## Vitis vinifera VIT_06s0061g00620 Salutaridine reductase

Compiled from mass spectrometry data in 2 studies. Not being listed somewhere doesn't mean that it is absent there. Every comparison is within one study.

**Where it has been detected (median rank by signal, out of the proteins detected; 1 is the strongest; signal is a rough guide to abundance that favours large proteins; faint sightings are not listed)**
* young leaf (Vitis vinifera with Grapevine red blotch virus): rank 1200 of 2400 (1 study)
* leaf petiole (Vitis vinifera with Grapevine red blotch virus): rank 1600 of 4000 (1 study)
* young leaf: rank 1400 of 2400 (1 study)
* leaf: rank 1400 of 2300 (1 study)
* leaf petiole: rank 2000 of 3900 (1 study)
* leaf (Vitis vinifera with Grapevine red blotch virus): rank 2100 of 3000 (1 study)

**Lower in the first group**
* berry mesocarp of Niagara Rosada grapevine; veraison vs pre-veraison: 5.6× (n=3)
* berry mesocarp of Niagara Rosada grapevine; post-veraison vs pre-veraison: quantified only in Pre-veraison (n=3)
* berry mesocarp of Niagara Rosada grapevine; post-veraison vs veraison: quantified only in Veraison (n=3)